## Gallus gallus COQ6, Ubiquinone biosynthesis monooxygenase COQ6, mitochondrial [F1NBR7]

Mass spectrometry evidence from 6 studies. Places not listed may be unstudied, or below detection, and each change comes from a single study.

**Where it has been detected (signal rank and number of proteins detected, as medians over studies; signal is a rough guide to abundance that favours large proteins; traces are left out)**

- liver | rank 1800 of 5300 (1 study)
- chondrogenic micromass culture | rank 2000 of 5900 (1 study)
- DT40 cells | rank 2400 of 5100 (2 studies, 2200 to 2500)
- brain | rank 4200 of 6300 (1 study)

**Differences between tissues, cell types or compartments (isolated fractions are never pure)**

- migrasomes (trypsin) vs cell body [Gallus gallus embryo cells]: 2× higher (n=2)